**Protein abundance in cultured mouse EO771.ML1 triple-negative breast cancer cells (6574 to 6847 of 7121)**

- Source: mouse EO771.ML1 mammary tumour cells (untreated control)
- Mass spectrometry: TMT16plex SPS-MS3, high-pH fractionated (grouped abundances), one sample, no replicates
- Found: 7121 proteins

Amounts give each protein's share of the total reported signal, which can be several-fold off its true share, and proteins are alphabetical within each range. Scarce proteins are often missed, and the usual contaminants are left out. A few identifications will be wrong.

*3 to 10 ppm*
Gene	Protein id	Description
4632428N05Rik	A0A171EBK7	RIKEN cDNA 4632428N05, isoform CRA_b
4930471M23Rik	Q8BK02	Solute carrier family 35 member F6
9930012K11Rik	Q66JV7	Uncharacterized protein C8orf58 homolog
Abhd14a	E9Q136	Protein ABHD14A
Abhd5	Q9DBL9	1-acylglycerol-3-phosphate O-acyltransferase ABHD5
Acox3	Q3TAW3	Acyl-coenzyme A oxidase
Acy3	Q91XE4	N-acyl-aromatic-L-amino acid amidohydrolase (carboxylate-forming)
Adarb1	Q91ZS8	Double-stranded RNA-specific editase 1
Adh1	Q3UKA4	Alcohol dehydrogenase 1 (Class I), isoform CRA_c
Aggf1	Q7TN31	Angiogenic factor with G patch and FHA domains 1
Agpat2	Q059U0	1-acyl-sn-glycerol-3-phosphate acyltransferase
AI467606	Q8C708	Transmembrane protein C16orf54 homolog
Akr1c13	Q571M4	MKIAA4014 protein
Alg12	Q8VDB2	Dol-P-Man:Man(7)GlcNAc(2)-PP-Dol alpha-1,6-mannosyltransferase
Alkbh3	Q8K1E6	Alpha-ketoglutarate-dependent dioxygenase alkB homolog 3
Alms1	Q8K4E0	Centrosome-associated protein ALMS1
Ankrd9	D3Z2N1	Ankyrin repeat domain-containing protein 9
Ap3m2	Q8R2R9	AP-3 complex subunit mu-2
Ap5z1	Q3U829	AP-5 complex subunit zeta-1
Arglu1	Q3UL36	Arginine and glutamate-rich protein 1
Arrdc1	Q99KN1	Arrestin domain-containing protein 1
Arrdc3	Q7TPQ9	Arrestin domain-containing protein 3
Asf1b	Q9DAP7	Histone chaperone ASF1B
Ash1l	Q99MY8	Histone-lysine N-methyltransferase ASH1L
Atf2	P16951	Cyclic AMP-dependent transcription factor ATF-2
Atg4a	Q5EBK1	Cysteine protease
Atp11a	Q69ZT0	Phospholipid-transporting ATPase
Atrnl1	Q6A051	Attractin-like protein 1
AU022252	Q5EBG8	Uncharacterized protein C1orf50 homolog
B230118H07Rik	H3BKQ2	RIKEN cDNA B230118H07 gene
BC005561	Q3UYT9	THO complex subunit 2
BC024063	A0A1W2P7G7	cDNA sequence BC024063
BC053749	A0A1L1SQ61	Proline and serine-rich protein 3
Bcorl1	A2AQH4	BCL-6 corepressor-like protein 1
Bid	P70444	BH3-interacting domain death agonist
Birc2	Q62210	Baculoviral IAP repeat-containing protein 2
Brpf3	A0A3B2W3T2	Bromodomain and PHD finger-containing, 3
Calhm2	Q3V3G1	Uncharacterized protein
Ccbe1	Q3MI99	Collagen and calcium-binding EGF domain-containing protein 1
Ccl7	Q03366	C-C motif chemokine 7
Ccnd3	S4R216	G1/S-specific cyclin-D3
Cd276	Q8VE98	CD276 antigen
Cd82	Q3UII2	Tetraspanin
Cdc42ep1	Q91W92	Cdc42 effector protein 1
Cdkn3	Q810P3	Cyclin-dependent kinase inhibitor 3
Cenpa	A0A0G2JEV2	Centromere protein A, isoform CRA_f
Cenpb	P27790	Major centromere autoantigen B
Cenpn	Q9CZW2	Centromere protein N
Cep112	S4R1I4	Centrosomal protein of 112 kDa
Cept1	A0A0A6YXR0	Choline/ethanolaminephosphotransferase 1
Cibar1	Q8BP22	CBY1-interacting BAR domain-containing protein 1
Clk4	O35493	Dual specificity protein kinase CLK4
Clptm1l	Q8BXA5	Lipid scramblase CLPTM1L
Cmtm7	Q9ESD6	CKLF-like MARVEL transmembrane domain-containing protein 7
Cnot6	Q8K3P5	CCR4-NOT transcription complex subunit 6
Coil	E9Q284	Coilin
Cry2	Q99JJ1	Cry2 protein
Cspp1	B2RX88	Centrosome and spindle pole associated protein 1
Ctdsp2	Q8BX07	Carboxy-terminal domain RNA polymerase II polypeptide A small phosphatase 2
Cuta	Q9CQ89	Protein CutA
Cyb5	G5E850	Cytochrome b-5, isoform CRA_a
Cyb5r4	Q3TDX8	Cytochrome b5 reductase 4
Dapp1	Q9QXT1	Dual adapter for phosphotyrosine and 3-phosphotyrosine and 3-phosphoinositide
Dcun1d2	Q8BZJ7	DCN1-like protein 2
Dennd2b	Q924W7	DENN domain-containing protein 2B
Dera	Q91YP3	Deoxyribose-phosphate aldolase
Dgkd	E9PUQ8	Diacylglycerol kinase delta
Dguok	Q9QX60	Deoxyguanosine kinase, mitochondrial
Dpt	Q9QZZ6	Dermatopontin
Dym	Q8CHY3	Dymeclin
E2f3	Q3UZJ0	E2F_TDP domain-containing protein
Enpp3	Q6DYE8	Ectonucleotide pyrophosphatase/phosphodiesterase family member 3
Ezh1	A0A0R4J1C0	Histone-lysine N-methyltransferase EZH1
Faap100	A2ACJ2	Fanconi anemia core complex-associated protein 100
Fam133b	A0A0G2JF33	Protein FAM133B
Fam178a	Q3UH46	SMC5-SMC6 complex localization factor protein 2
Fbll1	Q80WS3	RNA 2'-O-methyltransferase FBLL1
Fbxo11	Q7TPD1	F-box only protein 11
Fem1c	Q8CEF1	Protein fem-1 homolog C
Fgd1	Q3UG32	Uncharacterized protein
Fitm2	P59266	Acyl-coenzyme A diphosphatase FITM2
Fnip1	Q68FD7	Folliculin-interacting protein 1
Fyn	P39688	Tyrosine-protein kinase Fyn
Garnl3	A0A0A6YXP5	GTPase-activating Rap/Ran-GAP domain-like protein 3
Ggta1	Q91W00	Ggta1 protein
Gimap9	G3X987	GTPase IMAP family member 9
Glns-ps1	V9GZG5	Glutamine synthetase
Gm364	A2AFI6	Transmembrane 9 superfamily member
Gm45785	A0A1B0GT05	Predicted gene 45785
Gna12	P27600	Guanine nucleotide-binding protein subunit alpha-12
Gpam	Q61586	Glycerol-3-phosphate acyltransferase 1, mitochondrial
Gpat3	Q8C0N2	Glycerol-3-phosphate acyltransferase 3
Gpatch2	Q7TQC7	G patch domain-containing protein 2
Gpr89	Q8BS95	Golgi pH regulator
Gpx8	Q9D7B7	Probable glutathione peroxidase 8
Grb14	A2ASX2	Growth factor receptor bound protein 14
Grpel2	O88396	GrpE protein homolog 2, mitochondrial
Gtf2a1	Q0VGZ0	Gtf2a1 protein
Gtpbp5	A2AFK4	GTP binding protein 5, isoform CRA_a
Gtpbp6	A0A0R4J0Z0	Putative GTP-binding protein 6
H3-3a	P84244	Histone H3.3
Hdac10	Q6P3E7	Polyamine deacetylase HDAC10
Hivep2	Q3UHF7	Transcription factor HIVEP2
Hmbox1	Q8BJA3	Homeobox-containing protein 1
Hmgcr	Q01237	3-hydroxy-3-methylglutaryl-coenzyme A reductase
Hspa1l	P16627	Heat shock 70 kDa protein 1-like
Ifi203	E9PUG6	Interferon-activable protein 203
Ift172	Q6VH22	Intraflagellar transport protein 172 homolog
Il1r1	Q8C6P3	Uncharacterized protein
Il6ra	A0A0G2JGF1	Interleukin-6 receptor subunit alpha
Ing4	Q8C0D7	Inhibitor of growth protein 4
Irf7	Q3TW14	Interferon regulatory factor 7
Itfg1	Q99KW9	T-cell immunomodulatory protein
Itgb3	O54890	Integrin beta-3
Itgb4	Q3UNP2	Uncharacterized protein
Kcnq5	G3UYG5	Potassium voltage-gated channel subfamily KQT member 5
Kctd20	Q80ZU2	Kctd20 protein
Kdm4c	A2BEG5	Jumonji domain containing 2C
Klhl26	Q8BGY4	Kelch-like protein 26
Kmt2d	A0A0A0MQ73	Histone-lysine N-methyltransferase
Krcc1	Q8BWL9	Uncharacterized protein
Krit1	Q6S5J6	Krev interaction trapped protein 1
Ksr1	Q61097	Kinase suppressor of Ras 1
Lin37	E9Q0Q9	Protein lin-37 homolog
Lipt2	Q9D009	Octanoyl-[acyl-carrier-protein]:protein N-octanoyltransferase LIPT2, mitochondrial
Lrrc20	Q8CI70	Leucine-rich repeat-containing protein 20
Lrrcc1	G5E8Y2	Leucine rich repeat and coiled-coil domain containing 1, isoform CRA_a
Macir	Q8VEB3	Macrophage immunometabolism regulator
Maf1	Q9D0U6	Repressor of RNA polymerase III transcription MAF1 homolog
Man1a1	P45700	Mannosyl-oligosaccharide 1,2-alpha-mannosidase IA
Mark4	Q8CIP4	MAP/microtubule affinity-regulating kinase 4
Med28	Q920D3	Mediator of RNA polymerase II transcription subunit 28
Mex3a	G3UYU0	Mex3 RNA-binding family member A
Micall1	Q8BGT6	MICAL-like protein 1
Mif4gd	Q3UBZ5	MIF4G domain-containing protein
Miga1	Q4QQM5	Mitoguardin 1
Mmaa	Q8C7H1	Methylmalonic aciduria type A homolog, mitochondrial
Mmp3	Q3UFJ0	ZnMc domain-containing protein
Mrfap1	Q9CQL7	MORF4 family-associated protein 1
Mrm1	Q99J25	rRNA methyltransferase 1, mitochondrial
Mrpl33	Q9CQP0	Large ribosomal subunit protein bL33m
Mrps14	D3Z2K2	28S ribosomal protein S14, mitochondrial
Msl1	Q6PDM1	Male-specific lethal 1 homolog
Msrb3	A0A0R4J139	Peptide-methionine (R)-S-oxide reductase
Mtf1	Q8BSY2	Uncharacterized protein
Mzt2	Q9CQ25	Mitotic-spindle organizing protein 2
Nav2	E9Q842	Neuron navigator 2
Ndst1	Q3UHN9	Bifunctional heparan sulfate N-deacetylase/N-sulfotransferase 1
Neo1	P97798	Neogenin
Nfkbia	Q9Z1E3	NF-kappa-B inhibitor alpha
Otud5	A2AES5	OTU domain-containing protein 5
P2ry2	A0A0R4J289	P2Y purinoceptor 2
Padi4	Q9Z183	Protein-arginine deiminase type-4
Pde6d	Q3URU9	Retinal rod rhodopsin-sensitive cGMP 3',5'-cyclic phosphodiesterase subunit delta
Pear1	Q8VIK5	Platelet endothelial aggregation receptor 1
Pex26	Q8BGI5	Peroxisome assembly protein 26
Pex7	P97865	Peroxisomal targeting signal 2 receptor
Pfkfb1	P70266	6-phosphofructo-2-kinase/fructose-2,6-bisphosphatase 1
Pfn2	Q9JJV2	Profilin-2
Phlda1	Q62392	Pleckstrin homology-like domain family A member 1
Pibf1	E9Q6K3	Progesterone immunomodulatory-binding factor 1
Pign	G3X9F1	GPI ethanolamine phosphate transferase 1
Pknox1	A0A494B9U0	Homeobox protein PKNOX1
Plcl2	Q8K394	Inactive phospholipase C-like protein 2
Pld2	Q5SXG5	Phospholipase
Ppap2c	Q5U4G4	Ppap2c protein
Ppfia2	Q8BSS9	Liprin-alpha-2
Ppp2ca	P63330	Serine/threonine-protein phosphatase 2A catalytic subunit alpha isoform
Prr14	Q7TPN9	Proline-rich protein 14
Psen2	A0A0R4J1F2	Presenilin
Ptov1	Q91VU8	Prostate tumor-overexpressed gene 1 protein homolog
Pttg1	Q9CQJ7	Securin
Rabgap1l	A6H6A9	Rab GTPase-activating protein 1-like
Rasal3	Q6KAS9	MFLJ00087 protein
Rbm3	O89086	RNA-binding protein 3
Rbmx	Q9WV02	RNA-binding motif protein, X chromosome
Rbpms	T1ECW4	RNA-binding protein with multiple-splicing
Reep6	Q9JM62	Receptor expression-enhancing protein 6
Rhbdf2	Q80WQ6	Inactive rhomboid protein 2
Rhoj	Q3TZU6	Uncharacterized protein
Ric1	Q69ZJ7	Guanine nucleotide exchange factor subunit RIC1
Rin3	P59729	Ras and Rab interactor 3
Rnf10	Q3UIW5	E3 ubiquitin-protein ligase RNF10
Rnf139	A0A0R4J0K8	E3 ubiquitin-protein ligase RNF139
Rnf5	O35445	E3 ubiquitin-protein ligase RNF5
Rps6kb2	Q9Z1M4	Ribosomal protein S6 kinase beta-2
Rtel1	Q0VGM9	Regulator of telomere elongation helicase 1
Rubcn	Q80U62	Run domain Beclin-1-interacting and cysteine-rich domain-containing protein
Rusc2	B2RUK0	Rusc2 protein
Sap30l	Q5SQF8	Histone deacetylase complex subunit SAP30L
Satb2	H3BKH3	DNA-binding protein SATB
Sav1	Q8VEB2	Protein salvador homolog 1
Sdf2	Q9DCT5	Stromal cell-derived factor 2
Sdhaf3	Q8BQU3	Succinate dehydrogenase assembly factor 3, mitochondrial
Sec22a	B2RSR2	SEC22 vesicle trafficking protein homologe A (S. cerevisiae)
Selenok	Q9JLJ1	Selenoprotein K
Sema4b	Q8BIR6	Sema domain-containing protein
Sept2	E9Q3V6	Septin 2
Sez6l2	Q4V9Z5	Seizure 6-like protein 2
Sgsm3	Q8VCZ6	Small G protein signaling modulator 3
Sh2b2	Q9JID9	SH2B adapter protein 2
Sh3rf1	E9QQ33	E3 ubiquitin-protein ligase SH3RF1
Shb	Q6PD21	SH2 domain-containing adapter protein B
Shprh	Q7TPQ3	E3 ubiquitin-protein ligase SHPRH
Slc16a6	B1AT66	Monocarboxylate transporter 7
Slc26a6	A0A087WS07	Solute carrier family 26 member 6
Slc30a9	B2RU82	Solute carrier family 30 (Zinc transporter), member 9
Slc35e1	A4FUQ6	Solute carrier family 35, member E1
Slc44a2	Q8BY89	Choline transporter-like protein 2
Slc52a2	Q9D8F3	Solute carrier family 52, riboflavin transporter, member 2
Slc9a8	Q8R4D1	Sodium/hydrogen exchanger 8
Slc9a9	A8E634	Sodium/hydrogen exchanger
Slpi	E9Q748	Antileukoproteinase
Snapc2	Q91XA5	snRNA-activating protein complex subunit 2
Sncb	Q91ZZ3	Beta-synuclein
Snx13	E9QNG6	Sorting nexin-13
Snx33	Q4VAA7	Sorting nexin-33
Stard4	Q80SX0	StAR-related lipid transfer protein 4
Suco	B2RRF3	AI848100 protein
Supt7l	E9PX66	STAGA complex 65 subunit gamma
Tab3	Q571K4	TGF-beta-activated kinase 1 and MAP3K7-binding protein 3
Taf11	Q99JX1	Transcription initiation factor TFIID subunit 11
Taf7	Q9R1C0	Transcription initiation factor TFIID subunit 7
Tax1bp3	Q9DBG9	Tax1-binding protein 3
Tcf4	A0A0J9YVI1	Transcription factor 4
Tcp11l1	Q8BTG3	T-complex protein 11-like protein 1
Terf1	Q7TSK8	Telomeric repeat-binding factor
Tex19.1	Q99MV2	Testis-expressed protein 19.1
Tfcp2	A0A2R8VKI7	Alpha-globin transcription factor CP2
Tgfbr1	Q4FJL1	Receptor protein serine/threonine kinase
Thnsl1	Q8BH55	Threonine synthase-like 1
Tia1	P52912	Cytotoxic granule associated RNA binding protein TIA1
Timm8a1	Q9WVA2	Mitochondrial import inner membrane translocase subunit Tim8 A
Tmem184b	Q8BG09	Transmembrane protein 184B
Tmem65	Q4VAE3	Transmembrane protein 65
Tmppe	D3Z286	Transmembrane protein with metallophosphoesterase domain
Tnfaip3	Q3U695	Uncharacterized protein
Traf7	Q8C2K8	E3 ubiquitin-protein ligase TRAF7
Trim35	Q8C006	E3 ubiquitin-protein ligase TRIM35
Tsc22d2	E9Q7M2	TSC22 domain family protein 2
Tspo	P50637	Translocator protein
Ttc17	E9PVB5	Tetratricopeptide repeat protein 17
Ubc	E9Q5F6	Polyubiquitin-C
Ube2g2	Q3UWG7	UBIQUITIN_CONJUGAT_2 domain-containing protein
Ube2j2	B1ASK8	Ubiquitin-conjugating enzyme E2 J2
Ube3b	Q9ES34	Ubiquitin-protein ligase E3B
Ubxn2b	Q0KL01	UBX domain-containing protein 2B
Upf3a	Q3ULJ3	MCG3697, isoform CRA_c
Usp20	Q8C6M1	Ubiquitin carboxyl-terminal hydrolase 20
Vamp2	B0QZN5	Vesicle-associated membrane protein 2
Vamp4	Q8BSN6	Vesicle-associated membrane protein 4
Vps52	Q8C754	Vacuolar protein sorting-associated protein 52 homolog
Wdr47	Q8CGF6	WD repeat-containing protein 47
Wdtc1	Q80ZK9	WD and tetratricopeptide repeats protein 1
Wee1	P47810	Wee1-like protein kinase
Whamm	Q571B6	WASP homolog-associated protein with actin, membranes and microtubules
Wwp1	B9EKB3	E3 ubiquitin-protein ligase
Yae1d1	Q8BPG2	Yae1_N domain-containing protein
Yipf3	Q3UDR8	Protein YIPF3
Yod1	A4FTZ0	YOD1 OTU deubiquitinating enzyme 1 homologue (S. cerevisiae)
Zbtb21	Q8CC25	Zinc finger and BTB domain-containing protein 21
Zc3h3	Q3UUL4	Uncharacterized protein
Zer1	Q3U297	Zyg-11 homolog B (C. elegans)-like
Zfp276	B2RRU2	Zinc finger protein (C2H2 type) 276
Zfp280b	Q3TZW5	C2H2-type domain-containing protein
Zfp948	Q6DFU8	Zinc finger protein 948
Zmym5	Q3U2E2	Zinc finger MYM-type protein 5
Zmynd19	Q9CQG3	Zinc finger MYND domain-containing protein 19
Znf24	Q91VN1	Zinc finger protein 24
Znf263	Q8CF60	Zinc finger protein 263
Znf668	Q8K2R5	Zinc finger protein 668
Znf703	P0CL69	Zinc finger protein 703
Znf771	Q8BJ90	Zinc finger protein 771
Zscan25	A0A0G2JDH2	Zinc finger and SCAN domain-containing 25